dnj-10, DnaJ homolog dnj-10, Caenorhabditis elegans [Q8TA83]

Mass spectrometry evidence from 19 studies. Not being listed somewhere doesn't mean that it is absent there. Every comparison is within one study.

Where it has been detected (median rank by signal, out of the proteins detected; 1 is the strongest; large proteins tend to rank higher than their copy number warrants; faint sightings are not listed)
• L4 larva; no. 1900 of 6000 (1 study)
• whole animal; no. 1900 of 5000 (3 studies, 1500 to 2800)
• whole organism; no. 2200 of 4500 (5 studies, 1100 to 2300)
• young adult; no. 2600 of 5200 (2 studies, 1800 to 3500)
• larva; no. 2200 of 3300 (1 study)
• whole body; no. 2900 of 5200 (5 studies, 2000 to 3200)

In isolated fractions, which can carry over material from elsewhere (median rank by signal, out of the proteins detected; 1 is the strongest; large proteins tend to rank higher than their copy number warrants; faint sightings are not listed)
• L4 larva, mitochondria; no. 1800 of 5900 (1 study)

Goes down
• day 6 vs day 0, wild type, in insoluble protein aggregates from Caenorhabditis elegans: 1.7x (n=3)
• ufd-3 mutant vs wild type, in whole Caenorhabditis elegans worms: 1.7x (n=3)

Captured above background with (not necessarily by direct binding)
• Sip1 pull-down vs pre-immune serum control, at 20 °C, in antiserum co-immunoprecipitations from lysate of mixed-stage Caenorhabditis elegans worms: quantified only in Sip1 20 °C (n=3)
• Hsp16.2 pull-down vs pre-immune serum control, at 20 °C, in antiserum co-immunoprecipitations from lysate of mixed-stage Caenorhabditis elegans worms: quantified only in Hsp16.2 20 °C (n=3)

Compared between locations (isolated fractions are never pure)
• gonad vs intestine, tissue pooled from five worms, in Caenorhabditis elegans: 2.6x higher (n=4)